UCHL5, Ubiquitin carboxyl-terminal hydrolase isozyme L5, Sus scrofa

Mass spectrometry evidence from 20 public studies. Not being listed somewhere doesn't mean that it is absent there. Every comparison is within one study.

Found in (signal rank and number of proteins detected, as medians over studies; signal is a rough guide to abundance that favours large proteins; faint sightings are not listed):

- pancreatic ductal organoids: no. 920 of 8300 (1 study)
- pancreas: no. 1300 of 6500 (2 studies, 1200 to 1300)
- skeletal muscle: no. 890 of 3000 (1 study)
- liver: no. 1500 of 5600 (1 study)
- peripheral blood mononuclear cells: no. 1300 of 2800 (1 study)
- adenohypophysis: no. 1300 of 2600 (1 study)
- granulosa cells: no. 1500 of 3700 (2 studies, 890 to 2200)
- sperm: no. 1100 of 1700 (1 study)
- endometrium: no. 1900 of 5100 (1 study)
- anterior pituitary cells: no. 2300 of 6400 (1 study)
- heart left ventricle: no. 1800 of 3500 (1 study)
- longissimus dorsi muscle: no. 2200 of 5100 (1 study)
- cerebral cortex: no. 2200 of 4600 (1 study)
- left ventricle: no. 2300 of 5000 (1 study)
- left atrium: no. 2400 of 5200 (1 study)
- right ventricle: no. 2400 of 5000 (1 study)
- muscle satellite cells: no. 1800 of 2700 (1 study)
- right atrium: no. 2500 of 5200 (1 study)
- lung: no. 2400 of 4600 (1 study)
- distal colon: no. 2100 of 3200 (1 study)
- caudate nucleus: no. 2800 of 5100 (1 study)
- lung: no. 3600 of 6100 (1 study)